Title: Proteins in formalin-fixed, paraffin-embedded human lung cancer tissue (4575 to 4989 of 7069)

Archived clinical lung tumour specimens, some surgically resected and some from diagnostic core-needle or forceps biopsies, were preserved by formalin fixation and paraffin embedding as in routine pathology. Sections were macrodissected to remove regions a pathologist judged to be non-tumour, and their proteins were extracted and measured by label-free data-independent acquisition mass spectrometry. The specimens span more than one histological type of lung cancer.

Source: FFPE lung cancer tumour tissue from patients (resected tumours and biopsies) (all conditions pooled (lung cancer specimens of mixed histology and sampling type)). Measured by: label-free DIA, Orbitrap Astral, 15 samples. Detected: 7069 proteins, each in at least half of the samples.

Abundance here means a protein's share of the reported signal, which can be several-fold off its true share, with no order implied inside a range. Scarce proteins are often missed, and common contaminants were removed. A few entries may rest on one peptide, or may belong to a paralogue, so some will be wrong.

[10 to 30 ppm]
Acetoacetyl-CoA synthetase (AACS) [Q86V21]; Alpha-aminoadipic semialdehyde synthase, mitochondrial (AASS) [Q9UDR5]; Tyrosine-protein kinase ABL1 (ABL1) [P00519]; Actin-binding LIM protein 3 (ABLIM3) [O94929]; Costars family protein ABRACL (ABRACL) [Q9P1F3]; BRISC complex subunit Abraxas 2 (ABRAXAS2) [Q15018]; Actin, gamma-enteric smooth muscle (ACTG2) [P63267]; A disintegrin and metalloproteinase with thrombospondin motifs 4 (ADAMTS4) [O75173]; Adenylate cyclase type 9 (ADCY9) [O60503]; Acireductone dioxygenase (ADI1) [Q9BV57]; Adiponectin (ADIPOQ) [Q15848]; AFG1-like ATPase (AFG1L) [Q8WV93]; 1-acyl-sn-glycerol-3-phosphate acyltransferase beta (AGPAT2) [O15120]; Proline-rich AKT1 substrate 1 (AKT1S1) [Q96B36]; Retinal dehydrogenase 2 (ALDH1A2) [O94788]; Alpha-ketoglutarate-dependent dioxygenase alkB homolog 4 (ALKBH4) [Q9NXW9]; Alkaline phosphatase, tissue-nonspecific isozyme (ALPL) [P05186]; Ankyrin repeat and IBR domain-containing protein 1 (ANKIB1) [Q9P2G1]; Ankyrin repeat domain-containing protein 17 (ANKRD17) [O75179]; Serine/threonine-protein phosphatase 6 regulatory ankyrin repeat subunit A (ANKRD28) [O15084]; Amyloid-beta precursor protein (APP) [P05067]; Aquaporin-4 (AQP4) [P55087]; RNA helicase aquarius (AQR) [O60306]; ADP-ribosylation factor-related protein 1 (ARFRP1) [Q13795]; Rho guanine nucleotide exchange factor 12 (ARHGEF12) [Q9NZN5]; Probable bifunctional dTTP/UTP pyrophosphatase/methyltransferase protein (ASMTL) [O95671]; Autophagy protein 5 (ATG5) [Q9H1Y0]; BRISC and BRCA1-A complex member 2 (BABAM2) [Q9NXR7].
Bcl2-associated agonist of cell death (BAD) [Q92934]; 2-oxoisovalerate dehydrogenase subunit beta, mitochondrial (BCKDHB) [P21953]; Branched-chain alpha-ketoacid dehydrogenase kinase (BCKDK) [O14874]; BH3-interacting domain death agonist (BID) [P55957]; Bridging integrator 3 (BIN3) [Q9NQY0]; BLOC-1-related complex subunit 5 (BORCS5) [Q969J3]; Bactericidal permeability-increasing protein (BPI) [P17213]; Bromodomain-containing protein 1 (BRD1) [O95696]; chromosome 18 open reading frame 25 (C18orf25); Ashwin (C2orf49) [Q9BVC5]; Uncharacterized protein C3orf38 (C3orf38) [Q5JPI3]; UPF0415 protein C7orf25 (C7orf25) [Q9BPX7]; Voltage-dependent calcium channel subunit alpha-2/delta-1 (CACNA2D1) [P54289]; Calcium-binding and coiled-coil domain-containing protein 1 (CALCOCO1) [Q9P1Z2]; Soluble calcium-activated nucleotidase 1 (CANT1) [Q8WVQ1]; Adenylyl cyclase-associated protein 2 (CAP2) [P40123]; Probable cysteine--tRNA ligase, mitochondrial (CARS2) [Q9HA77]; Coiled-coil domain-containing protein 32 (CCDC32) [Q9BV29]; Mitochondrial potassium channel (CCDC51) [Q96ER9]; Coiled-coil domain-containing protein 86 (CCDC86) [Q9H6F5]; Coiled-coil domain-containing protein 92 (CCDC92) [Q53HC0]; Coiled-coil domain-containing protein 93 (CCDC93) [Q567U6]; Cerebral cavernous malformations 2 protein (CCM2) [Q9BSQ5]; Endosialin (CD248) [Q9HCU0]; SLAM family member 5 (CD84) [Q9UIB8]; Cyclin-dependent kinase 5 (CDK5) [Q00535]; Ceramide synthase 6 (CERS6) [Q6ZMG9]; Cilia- and flagella-associated protein 20 (CFAP20) [Q9Y6A4].
Craniofacial development protein 1 (CFDP1) [Q9UEE9]; Cofilin-2 (CFL2) [Q9Y281]; MICOS complex subunit MIC25 (CHCHD6) [Q9BRQ6]; Charged multivesicular body protein 7 (CHMP7) [Q8WUX9]; C-Maf-inducing protein (CMIP) [Q8IY22]; Cytochrome c oxidase assembly factor 7 (COA7) [Q96BR5]; Conserved oligomeric Golgi complex subunit 2 (COG2) [Q14746]; COMM domain-containing protein 10 (COMMD10) [Q9Y6G5]; Atypical kinase COQ8A, mitochondrial (COQ8A) [Q8NI60]; Cytochrome c oxidase assembly protein COX11, mitochondrial (COX11) [Q9Y6N1]; Carboxypeptidase D (CPD) [O75976]; Ceramide-1-phosphate transfer protein (CPTP) [Q5TA50]; Capping protein-inhibiting regulator of actin dynamics (CRACD) [Q6ZU35]; Peroxisomal carnitine O-octanoyltransferase (CROT) [Q9UKG9]; Cartilage-associated protein (CRTAP) [O75718]; CREB-regulated transcription coactivator 1 (CRTC1) [Q6UUV9]; CREB-regulated transcription coactivator 3 (CRTC3) [Q6UUV7]; CTD small phosphatase-like protein 2 (CTDSPL2) [Q05D32]; CTP synthase 2 (CTPS2) [Q9NRF8]; Cytoplasmic tRNA 2-thiolation protein 1 (CTU1) [Q7Z7A3]; Cullin-4A (CUL4A) [Q13619]; Cullin-5 (CUL5) [Q93034]; Cullin-7 (CUL7) [Q14999]; Spliceosome-associated protein CWC27 homolog (CWC27) [Q6UX04]; C-X-C motif chemokine 13 (CXCL13) [O43927]; Lariat debranching enzyme (DBR1) [Q9UK59]; DDB1- and CUL4-associated factor 5 (DCAF5) [Q96JK2]; Deoxycytidylate deaminase (DCTD) [P32321].
DCN1-like protein 1 (DCUN1D1) [Q96GG9]; Triacylglycerol hydrolase DDHD2 (DDHD2) [O94830]; ATP-dependent RNA helicase DDX18 (DDX18) [Q9NVP1]; Nucleolar RNA helicase 2 (DDX21) [Q9NR30]; Probable ATP-dependent RNA helicase DDX41 (DDX41) [Q9UJV9]; Peroxisomal 2,4-dienoyl-CoA reductase [(3E)-enoyl-CoA-producing] (DECR2) [Q9NUI1]; DEP domain-containing mTOR-interacting protein (DEPTOR) [Q8TB45]; Disks large homolog 5 (DLG5) [Q8TDM6]; Dystrophin (DMD) [P11532]; Dedicator of cytokinesis protein 5 (DOCK5) [Q9H7D0]; Docking protein 2 (DOK2) [O60496]; Docking protein 3 (DOK3) [Q7L591]; Dipeptidase 1 (DPEP1) [P16444]; Diphthine methyl ester synthase (DPH5) [Q9H2P9]; Dihydropyrimidinase (DPYS) [Q14117]; Developmentally-regulated GTP-binding protein 2 (DRG2) [P55039]; Segment polarity protein dishevelled homolog DVL-1 (DVL1) [O14640]; Segment polarity protein dishevelled homolog DVL-3 (DVL3) [Q92997]; Dynein light chain Tctex-type 1 (DYNLT1) [P63172]; Proteasome adapter and scaffold protein ECM29 (ECPAS) [Q5VYK3]; Endonuclease/exonuclease/phosphatase family domain-containing protein 1 (EEPD1) [Q7L9B9]; Elongation factor-like GTPase 1 (EFL1) [Q7Z2Z2]; Epidermal growth factor receptor (EGFR) [P00533]; Translation initiation factor eIF2B subunit gamma (EIF2B3) [Q9NR50]; Zinc phosphodiesterase ELAC protein 2 (ELAC2) [Q9BQ52]; Elongator complex protein 1 (ELP1) [O95163]; Epithelial membrane protein 3 (EMP3) [P54852]; Mitochondrial enolase superfamily member 1 (ENOSF1) [Q7L5Y1].
Bis(5'-adenosyl)-triphosphatase ENPP4 (ENPP4) [Q9Y6X5]; GTPase Era, mitochondrial (ERAL1) [O75616]; Protein C-ets-1 (ETS1) [P14921]; EVI5-like protein (EVI5L) [Q96CN4]; Exocyst complex component 3-like protein 2 (EXOC3L2) [Q2M3D2]; Exosome complex component MTR3 (EXOSC6) [Q5RKV6]; Oxaloacetate tautomerase FAHD1, mitochondrial (FAHD1) [Q6P587]; Protein FAM114A2 (FAM114A2) [Q9NRY5]; Phenylalanine--tRNA ligase, mitochondrial (FARS2) [O95363]; Tumor necrosis factor receptor superfamily member 6 (FAS) [P25445]; F-box only protein 22 (FBXO22) [Q8NEZ5]; F-BAR and double SH3 domains protein 2 (FCHSD2) [O94868]; Fibroblast growth factor 2 (FGF2) [P09038]; FGGY carbohydrate kinase domain-containing protein (FGGY) [Q96C11]; Tyrosine-protein kinase Fgr (FGR) [P09769]; Flavin-containing monooxygenase 1 (FMO1) [Q01740]; Protein farnesyltransferase/geranylgeranyltransferase type-1 subunit alpha (FNTA) [P49354]; Frataxin, mitochondrial (FXN) [Q16595]; Tyrosine-protein kinase Fyn (FYN) [P06241]; Large ribosomal subunit protein mL64 (GADD45GIP1) [Q8TAE8]; Galactose-1-phosphate uridylyltransferase (GALT) [P07902]; Glutamine amidotransferase-like class 1 domain-containing protein 1 (GATD1) [Q8NB37]; GTP cyclohydrolase 1 feedback regulatory protein (GCHFR) [P30047]; Growth/differentiation factor 10 (GDF10) [P55107]; Lysophospholipase D GDPD1 (GDPD1) [Q8N9F7]; Gem-associated protein 4 (GEMIN4) [P57678]; ADP-ribosylation factor-binding protein GGA1 (GGA1) [Q9UJY5]; GTPase IMAP family member 8 (GIMAP8) [Q8ND71].
Glycosyltransferase 8 domain-containing protein 1 (GLT8D1) [Q68CQ7]; Guanine nucleotide-binding protein subunit alpha-14 (GNA14) [O95837]; Guanine nucleotide-binding protein G(i) subunit alpha-1 (GNAI1) [P63096]; Guanine nucleotide-binding protein G(o) subunit alpha (GNAO1) [P09471]; Granulysin (GNLY) [P22749]; Dihydroxyacetone phosphate acyltransferase (GNPAT) [O15228]; Golgin subfamily A member 2 (GOLGA2) [Q08379]; Golgin subfamily A member 5 (GOLGA5) [Q8TBA6]; Platelet glycoprotein Ib beta chain (GP1BB) [P13224]; G protein-regulated inducer of neurite outgrowth 3 (GPRIN3) [Q6ZVF9]; Probable glutathione peroxidase 8 (GPX8) [Q8TED1]; Gasdermin-A (GSDMA) [Q96QA5]; GSK3B-interacting protein (GSKIP) [Q9P0R6]; Transcription initiation factor IIE subunit beta (GTF2E2) [P29084]; General transcription factor 3C polypeptide 5 (GTF3C5) [Q9Y5Q8]; Translation factor GUF1, mitochondrial (GUF1) [Q8N442]; 2-hydroxyacyl-CoA lyase 1 (HACL1) [Q9UJ83]; E3 ubiquitin-protein ligase HECTD3 (HECTD3) [Q5T447]; E3 ubiquitin-protein ligase HECW2 (HECW2) [Q9P2P5]; Probable E3 ubiquitin-protein ligase HERC4 (HERC4) [Q5GLZ8]; Protein Hikeshi (HIKESHI) [Q53FT3]; Hexokinase-3 (HK3) [P52790]; Heterogeneous nuclear ribonucleoprotein L-like (HNRNPLL) [Q8WVV9]; Inactive heparanase-2 (HPSE2) [Q8WWQ2]; 17-beta-hydroxysteroid dehydrogenase type 6 (HSD17B6) [O14756]; Inactive hydroxysteroid dehydrogenase-like protein 1 (HSDL1) [Q3SXM5]; Heat shock 70 kDa protein 13 (HSPA13) [P48723]; Heat shock 70 kDa protein 4L (HSPA4L) [O95757].
Hydrocephalus-inducing protein homolog (HYDIN) [Q4G0P3]; Insulin-like growth factor-binding protein 6 (IGFBP6) [P24592]; Immunoglobulin lambda variable 4-60 (IGLV4-60) [A0A075B6I1]; Immunoglobulin lambda variable 9-49 (IGLV9-49) [A0A0B4J1Y8]; Protein Red (IK) [Q13123]; Inhibitor of nuclear factor kappa-B kinase-interacting protein (IKBIP) [Q70UQ0]; Inhibitor of nuclear factor kappa-B kinase subunit beta (IKBKB) [O14920]; Interleukin-1 receptor accessory protein (IL1RAP) [Q9NPH3]; Integrator complex subunit 9 (INTS9) [Q9NV88]; Importin-9 (IPO9) [Q96P70]; Interferon regulatory factor 9 (IRF9) [Q00978]; Intersectin-1 (ITSN1) [Q15811]; Junctional cadherin 5-associated protein (JCAD) [Q9P266]; Kinesin-like protein KIF11 (KIF11) [P52732]; Kinesin-like protein KIF2A (KIF2A) [O00139]; Plasma kallikrein (KLKB1) [P03952]; L-2-hydroxyglutarate dehydrogenase, mitochondrial (L2HGDH) [Q9H9P8]; Lipopolysaccharide-binding protein (LBP) [P18428]; Leucine-rich repeat-containing protein 20 (LRRC20) [Q8TCA0]; Leucine-rich repeat-containing protein 25 (LRRC25) [Q8N386]; Protein LTV1 homolog (LTV1) [Q96GA3]; Tyrosine-protein kinase Lyn (LYN) [P07948]; Metastasis-associated in colon cancer protein 1 (MACC1) [Q6ZN28]; Alpha-mannosidase 2 (MAN2A1) [Q16706]; Beta-mannosidase (MANBA) [O00462]; Microtubule-associated protein 2 (MAP2) [P11137]; Mitogen-activated protein kinase kinase kinase 5 (MAP3K5) [Q99683]; Mitogen-activated protein kinase kinase kinase 7 (MAP3K7) [O43318].
MAU2 chromatid cohesion factor homolog (MAU2) [Q9Y6X3]; Myelin basic protein (MBP) [P02686]; DNA replication licensing factor MCM5 (MCM5) [P33992]; Midasin (MDN1) [Q9NU22]; NADP-dependent malic enzyme, mitochondrial (ME3) [Q16798]; Meteorin (METRN) [Q9UJH8]; Mitochondrial fission factor (MFF) [Q9GZY8]; E3 ubiquitin-protein ligase makorin-2 (MKRN2) [Q9H000]; Myeloid leukemia factor 2 (MLF2) [Q15773]; Mixed lineage kinase domain-like protein (MLKL) [Q8NB16]; Multimerin-1 (MMRN1) [Q13201]; U3 small nucleolar ribonucleoprotein protein MPP10 (MPHOSPH10) [O00566]; M-phase phosphoprotein 6 (MPHOSPH6) [Q99547]; Large ribosomal subunit protein uL13m (MRPL13) [Q9BYD1]; Large ribosomal subunit protein uL16m (MRPL16) [Q9NX20]; Large ribosomal subunit protein uL18m (MRPL18) [Q9H0U6]; Large ribosomal subunit protein bL27m (MRPL27) [Q9P0M9]; Large ribosomal subunit protein mL49 (MRPL49) [Q13405]; Large ribosomal subunit protein mL51 (MRPL51) [Q4U2R6]; Small ribosomal subunit protein uS14m (MRPS14) [O60783]; Small ribosomal subunit protein uS15m (MRPS15) [P82914]; Small ribosomal subunit protein uS9m (MRPS9) [P82933]; Mesothelin (MSLN) [Q13421]; Metastasis-associated protein MTA3 (MTA3) [Q9BTC8]; Monofunctional C1-tetrahydrofolate synthase, mitochondrial (MTHFD1L) [Q6UB35]; Methylenetetrahydrofolate reductase (NADPH) (MTHFR) [P42898]; Phosphatidylinositol-3,5-bisphosphate 3-phosphatase MTMR2 (MTMR2) [Q13614]; Myotubularin-related protein 9 (MTMR9) [Q96QG7].
Protein MTSS 2 (MTSS2) [Q765P7]; Mucin-like protein 1 (MUCL1) [Q96DR8]; Matrix-remodeling-associated protein 5 (MXRA5) [Q9NR99]; Myosin light chain 4 (MYL4) [P12829]; Unconventional myosin-If (MYO1F) [O00160]; N-alpha-acetyltransferase 25, NatB auxiliary subunit (NAA25) [Q14CX7]; N-alpha-acetyltransferase 35, NatC auxiliary subunit (NAA35) [Q5VZE5]; N-acylethanolamine-hydrolyzing acid amidase (NAAA) [Q02083]; RNA cytidine acetyltransferase (NAT10) [Q9H0A0]; Condensin complex subunit 1 (NCAPD2) [Q15021]; NCK-interacting protein with SH3 domain (NCKIPSD) [Q9NZQ3]; Complex I intermediate-associated protein 30, mitochondrial (NDUFAF1) [Q9Y375]; NADH dehydrogenase [ubiquinone] 1 alpha subcomplex assembly factor 3 (NDUFAF3) [Q9BU61]; NADH dehydrogenase [ubiquinone] 1 beta subcomplex subunit 1 (NDUFB1) [O75438]; Serine/threonine-protein kinase Nek1 (NEK1) [Q96PY6]; Negative elongation factor A (NELFA) [Q9H3P2]; Ribosome quality control complex subunit NEMF (NEMF) [O60524]; NF-X1-type zinc finger protein NFXL1 (NFXL1) [Q6ZNB6]; Nuclear transcription factor Y subunit gamma (NFYC) [Q13952]; Neuroguidin (NGDN) [Q8NEJ9]; Notchless protein homolog 1 (NLE1) [Q9NVX2]; NmrA-like family domain-containing protein 1 (NMRAL1) [Q9HBL8]; Nucleolar protein 10 (NOL10) [Q9BSC4]; Nucleolar protein 14 (NOP14) [P78316]; Neuropilin-1 (NRP1) [O14786]; Non-structural maintenance of chromosomes element 4 homolog A (NSMCE4A) [Q9NXX6]; Iron-sulfur cluster transfer protein NUBPL (NUBPL) [Q8TB37]; U8 snoRNA-decapping enzyme (NUDT16) [Q96DE0].
Tudor-interacting repair regulator protein (NUDT16L1) [Q9BRJ7]; Diphosphoinositol polyphosphate phosphohydrolase 2 (NUDT4) [Q9NZJ9]; Osteopetrosis-associated transmembrane protein 1 (OSTM1) [Q86WC4]; Deubiquitinase OTUD6B (OTUD6B) [Q8N6M0]; Ubiquitin thioesterase otulin (OTULIN) [Q96BN8]; Serine/threonine-protein kinase PAK 1 (PAK1) [Q13153]; Paladin (PALD1) [Q9ULE6]; Partitioning defective 6 homolog beta (PARD6B) [Q9BYG5]; Protein mono-ADP-ribosyltransferase PARP12 (PARP12) [Q9H0J9]; PAX-interacting protein 1 (PAXIP1) [Q6ZW49]; PCI domain-containing protein 2 (PCID2) [Q5JVF3]; Ethanolamine-phosphate cytidylyltransferase (PCYT2) [Q99447]; Platelet-derived growth factor receptor beta (PDGFRB) [P09619]; Sister chromatid cohesion protein PDS5 homolog B (PDS5B) [Q9NTI5]; Peroxisomal membrane protein 11B (PEX11B) [O96011]; Profilin-3 (PFN3) [P60673]; Geranylgeranyl transferase type-1 subunit beta (PGGT1B) [P53609]; PHD finger protein 23 (PHF23) [Q9BUL5]; Phosphorylase b kinase gamma catalytic chain, liver/testis isoform (PHKG2) [P15735]; PHD and RING finger domain-containing protein 1 (PHRF1) [Q9P1Y6]; Phosphatidylinositol 4-kinase type 2-beta (PI4K2B) [Q8TCG2]; PITH domain-containing protein 1 (PITHD1) [Q9GZP4]; Cytoplasmic phosphatidylinositol transfer protein 1 (PITPNC1) [Q9UKF7]; Serine/threonine-protein kinase N2 (PKN2) [Q16513]; 1-phosphatidylinositol 4,5-bisphosphate phosphodiesterase beta-3 (PLCB3) [Q01970]; Pleckstrin homology domain-containing family A member 6 (PLEKHA6) [Q9Y2H5]; Pleckstrin homology domain-containing family A member 7 (PLEKHA7) [Q6IQ23]; Phospholipid transfer protein (PLTP) [P55058].
GDP-fucose protein O-fucosyltransferase 2 (POFUT2) [Q9Y2G5]; Pogo transposable element with KRAB domain (POGK) [Q9P215]; DNA polymerase alpha catalytic subunit (POLA1) [P09884]; DNA polymerase epsilon subunit 4 (POLE4) [Q9NR33]; DNA-directed RNA polymerases I, II, and III subunit RPABC3 (POLR2H) [P52434]; Protein phosphatase 1L (PPM1L) [Q5SGD2]; Serine/threonine-protein phosphatase 2A 56 kDa regulatory subunit delta isoform (PPP2R5D) [Q14738]; Serine/threonine-protein phosphatase 4 regulatory subunit 2 (PPP4R2) [Q9NY27]; Serine/threonine-protein phosphatase 6 regulatory subunit 3 (PPP6R3) [Q5H9R7]; Perforin-1 (PRF1) [P14222]; 5'-AMP-activated protein kinase subunit beta-1 (PRKAB1) [Q9Y478]; 5'-AMP-activated protein kinase subunit gamma-2 (PRKAG2) [Q9UGJ0]; Pre-mRNA-splicing factor 38B (PRPF38B) [Q5VTL8]; Prostasin (PRSS8) [Q16651]; Myeloblastin (PRTN3) [P24158]; Prostaglandin G/H synthase 1 (PTGS1) [P23219]; Receptor-type tyrosine-protein phosphatase S (PTPRS) [Q13332]; Pseudouridylate synthase 1 homolog (PUS1) [Q9Y606]; Pygopus homolog 2 (PYGO2) [Q9BRQ0]; Ras-related protein Rab-12 (RAB12) [Q6IQ22]; Rab3 GTPase-activating protein catalytic subunit (RAB3GAP1) [Q15042]; Prenylated Rab acceptor protein 1 (RABAC1) [Q9UI14]; Rab9 effector protein with kelch motifs (RABEPK) [Q7Z6M1]; Rap1 GTPase-activating protein 2 (RAP1GAP2) [Q684P5]; Ras GTPase-activating protein 3 (RASA3) [Q14644]; RanBP-type and C3HC4-type zinc finger-containing protein 1 (RBCK1) [Q9BYM8]; RNA-binding protein 15 (RBM15) [Q96T37]; Replication factor C subunit 1 (RFC1) [P35251].
Ral guanine nucleotide dissociation stimulator-like 2 (RGL2) [O15211]; Rho-related GTP-binding protein RhoF (RHOF) [Q9HBH0]; Mitochondrial Rho GTPase 1 (RHOT1) [Q8IXI2]; Rho family-interacting cell polarization regulator 2 (RIPOR2) [Q9Y4F9]; E3 ubiquitin-protein ligase RNF114 (RNF114) [Q9Y508]; E3 ubiquitin-protein ligase RNF123 (RNF123) [Q5XPI4]; Ribosomal protein S6 kinase alpha-1 (RPS6KA1) [Q15418]; Pseudouridylate synthase RPUSD2 (RPUSD2) [Q8IZ73]; Ras-related GTP-binding protein C (RRAGC) [Q9HB90]; RRP12-like protein (RRP12) [Q5JTH9]; Radial spoke head protein 9 homolog (RSPH9) [Q9H1X1]; RNA polymerase-associated protein RTF1 homolog (RTF1) [Q92541]; RWD domain-containing protein 1 (RWDD1) [Q9H446]; Scaffold attachment factor B2 (SAFB2) [Q14151]; Serine--tRNA ligase, mitochondrial (SARS2) [Q9NP81]; Protein SCAF11 (SCAF11) [Q99590]; SR-related and CTD-associated factor 4 (SCAF4) [O95104]; Protein SCO2 homolog, mitochondrial (SCO2) [O43819]; Protein-associating with the carboxyl-terminal domain of ezrin (SCYL3) [Q8IZE3]; Syndecan-2 (SDC2) [P34741]; Syndecan-4 (SDC4) [P31431]; Selenoprotein S (SELENOS) [Q9BQE4]; Sentrin-specific protease 3 (SENP3) [Q9H4L4]; Probable helicase senataxin (SETX) [Q7Z333]; Sideroflexin-4 (SFXN4) [Q6P4A7]; SH2 domain-containing protein 3A (SH2D3A) [Q9BRG2]; SH3 domain-containing protein 19 (SH3D19) [Q5HYK7]; Protein Shroom2 (SHROOM2) [Q13796].
Protein Shroom3 (SHROOM3) [Q8TF72]; Protein Shroom4 (SHROOM4) [Q9ULL8]; NAD-dependent protein deacylase sirtuin-6 (SIRT6) [Q8N6T7]; Src kinase-associated phosphoprotein 1 (SKAP1) [Q86WV1]; Solute carrier family 12 member 2 (SLC12A2) [P55011]; Solute carrier family 12 member 4 (SLC12A4) [Q9UP95]; Solute carrier family 12 member 6 (SLC12A6) [Q9UHW9]; Choline transporter-like protein 1 (SLC44A1) [Q8WWI5]; Sodium/calcium exchanger 1 (SLC8A1) [P32418]; Sarcolemmal membrane-associated protein (SLMAP) [Q14BN4]; SWI/SNF complex subunit SMARCC1 (SMARCC1) [Q92922]; Nonsense-mediated mRNA decay factor SMG9 (SMG9) [Q9H0W8]; Acid sphingomyelinase-like phosphodiesterase 3b (SMPDL3B) [Q92485]; Synaptosomal-associated protein 29 (SNAP29) [O95721]; Sterol O-acyltransferase 1 (SOAT1) [P35610]; Sperm-associated antigen 1 (SPAG1) [Q07617]; Spondin-1 (SPON1) [Q9HCB6]; Protein SPT2 homolog (SPTY2D1) [Q68D10]; Splicing regulatory glutamine/lysine-rich protein 1 (SREK1) [Q8WXA9]; STAM-binding protein (STAMBP) [O95630]; Syntaxin-6 (STX6) [O43752]; Transcription elongation factor SPT6 (SUPT6H) [Q7KZ85]; Nesprin-2 (SYNE2) [Q8WXH0]; Transcription initiation factor TFIID subunit 7 (TAF7) [Q15545]; Serine/threonine-protein kinase TAO1 (TAOK1) [Q7L7X3]; Serine/threonine-protein kinase TAO3 (TAOK3) [Q9H2K8]; Threonine--tRNA ligase, mitochondrial (TARS2) [Q9BW92]; TBC1 domain family member 10A (TBC1D10A) [Q9BXI6].
FAST kinase domain-containing protein 4 (TBRG4) [Q969Z0]; Tandem C2 domains nuclear protein (TC2N) [Q8N9U0]; Tudor domain-containing protein 7 (TDRD7) [Q8NHU6]; Tektin-2 (TEKT2) [Q9UIF3]; Telomere length regulation protein TEL2 homolog (TELO2) [Q9Y4R8]; THO complex subunit 2 (THOC2) [Q8NI27]; Transmembrane channel-like protein 6 (TMC6) [Q7Z403]; Transmembrane protein 106B (TMEM106B) [Q9NUM4]; Transmembrane protein 214 (TMEM214) [Q6NUQ4]; Transmembrane protein 87B (TMEM87B) [Q96K49]; Transmembrane protein 9B (TMEM9B) [Q9NQ34]; Thioredoxin-related transmembrane protein 4 (TMX4) [Q9H1E5]; Trafficking protein particle complex subunit 11 (TRAPPC11) [Q7Z392]; E3 ubiquitin-protein ligase TRIM22 (TRIM22) [Q8IYM9]; Tripartite motif-containing protein 29 (TRIM29) [Q14134]; tRNA (guanine(10)-N(2))-methyltransferase TRMT11 (TRMT11) [Q7Z4G4]; Pseudouridylate synthase TRUB1 (TRUB1) [Q8WWH5]; Tetraspanin-8 (TSPAN8) [P19075]; Gamma-tubulin complex component 2 (TUBGCP2) [Q9BSJ2]; Gamma-tubulin complex component 3 (TUBGCP3) [Q96CW5]; Thioredoxin-interacting protein (TXNIP) [Q9H3M7]; Uveal autoantigen with coiled-coil domains and ankyrin repeats (UACA) [Q9BZF9]; Ubiquilin-2 (UBQLN2) [Q9UHD9]; E3 ubiquitin-protein ligase UBR1 (UBR1) [Q8IWV7]; Putative E3 ubiquitin-protein ligase UBR7 (UBR7) [Q8N806]; UBX domain-containing protein 11 (UBXN11) [Q5T124]; Ufm1-specific protease 2 (UFSP2) [Q9NUQ7]; Protein unc-13 homolog D (UNC13D) [Q70J99].
Ubiquinol-cytochrome c reductase complex assembly factor 1 (UQCC1) [Q9NVA1]; uroporphyrinogen III synthase (UROS); Ubiquitin carboxyl-terminal hydrolase 39 (USP39) [Q53GS9]; Vascular endothelial growth factor D (VEGFD) [O43915]; Vacuolar protein sorting-associated protein 37A (VPS37A) [Q8NEZ2]; Tryptophan--tRNA ligase, mitochondrial (WARS2) [Q9UGM6]; WASH complex subunit 2C (WASHC2C) [Q9Y4E1]; WW domain-binding protein 11 (WBP11) [Q9Y2W2]; WD repeat-containing protein 74 (WDR74) [Q6RFH5]; DNA repair protein XRCC1 (XRCC1) [P18887]; Protein YIPF5 (YIPF5) [Q969M3]; YTH domain-containing protein 1 (YTHDC1) [Q96MU7]; Zinc finger CCCH domain-containing protein 4 (ZC3H4) [Q9UPT8]; Zinc finger CCCH domain-containing protein 7A (ZC3H7A) [Q8IWR0]; Zinc finger CCCH domain-containing protein 7B (ZC3H7B) [Q9UGR2]; Zinc finger C3HC-type protein 1 (ZC3HC1) [Q86WB0]; Palmitoyltransferase ZDHHC17 (ZDHHC17) [Q8IUH5]; Zinc finger protein 428 (ZNF428) [Q96B54]; Zinc finger protein 579 (ZNF579) [Q8NAF0]; Zinc finger protein 638 (ZNF638) [Q14966]; E3 ubiquitin-protein ligase ZNRF2 (ZNRF2) [Q8NHG8]; Zinc finger protein ZPR1 (ZPR1) [O75312]; Zinc finger Ran-binding domain-containing protein 2 (ZRANB2) [O95218].